Adaptin ear-binding coat-associated protein 1 (NECAP1), Bos taurus

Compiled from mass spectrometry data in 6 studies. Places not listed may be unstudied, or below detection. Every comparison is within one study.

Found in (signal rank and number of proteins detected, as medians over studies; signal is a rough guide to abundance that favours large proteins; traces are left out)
- submandibular gland — no. 1200 of 3100 (1 study)
- anterior pituitary — no. 1900 of 3800 (1 study)
- MDBK cells (Bos taurus with Caprine alphaherpesvirus 1) — no. 2000 of 3100 (1 study)
- arcuate nucleus — no. 2400 of 4300 (1 study)
- MDBK cells — no. 2100 of 3100 (1 study)
- kidney — no. 2800 of 5200 (1 study)
- testis — no. 2700 of 4400 (1 study)